# Homoserine O-succinyltransferase (metXS) in Pseudomonas aeruginosa [P57714]

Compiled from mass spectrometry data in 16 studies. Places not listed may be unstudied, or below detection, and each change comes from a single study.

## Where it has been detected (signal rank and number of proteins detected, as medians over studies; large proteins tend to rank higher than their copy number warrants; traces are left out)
- cultured cells (Pseudomonas aeruginosa with Pseudomonas phage WCHPA-P1) — rank 950 of 3400 (1 study)
- cultured cells (Pseudomonas aeruginosa with Pseudomonas phage phiKZ) — rank 1000 of 3000 (2 studies, 900 to 1100)
- cultured cells — rank 1400 of 2700 (12 studies, middle half 1000 to 1600)
- intracellular in epithelial cells (Pseudomonas aeruginosa with Homo sapiens) — rank 1700 of 4200 (1 study)

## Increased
- Pseudomonas aeruginosa cultured in LB medium to early stationary phase | oxaborole-resistant mutant 11 vs wild type | 1.7x (n=4)
- Pseudomonas aeruginosa UCBPP-PA14 cells in MOPS minimal medium | nutrient-replete growth vs 48 h nitrogen starvation | 1.9x (n=4)
- Pseudomonas aeruginosa PA14 liquid cultures | 3 h vs 1 h of growth | 1.8x (n=4)